Branched-chain-amino-acid aminotransferase (ilvE) in Pseudomonas putida

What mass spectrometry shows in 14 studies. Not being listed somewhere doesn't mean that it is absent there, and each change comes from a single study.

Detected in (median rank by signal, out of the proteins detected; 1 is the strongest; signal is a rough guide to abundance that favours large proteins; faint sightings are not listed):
cultured cells [#130 of 2000 (14 studies, middle half 110 to 180)]

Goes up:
isoprenol vs no isoprenol, in Pseudomonas putida KT2440 strain HGL0640 cultured in M9 glucose medium: 1.5× (n=3)
CRISPRi PP_0368+PP_0528+PP_0812 vs control strain, in Pseudomonas putida KT2440 CRISPRi strains engineered for isoprenol production: 2.1× (n=3)
CRISPRi PP_0814+PP_0815+PP_1506 vs control strain, in Pseudomonas putida KT2440 CRISPRi strains engineered for isoprenol production: 3.1× (n=3)

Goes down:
0.5 uM PQQ vs DMSO, start-phase culture, in Pseudomonas putida KT2440 cells: 1.5× (n=4)
acetate-evolved clone vs parental strain, both grown in 100 mM acetate, in genome-reduced Pseudomonas putida KT2440 SEM1.4 cells grown on acetate minimal medium: 1.9× (n=4)
gacA E197K and fabB L77P double mutant vs parental strain, both grown in 100 mM acetate, in genome-reduced Pseudomonas putida KT2440 SEM1.4 cells grown on acetate minimal medium: 1.7× (n=4)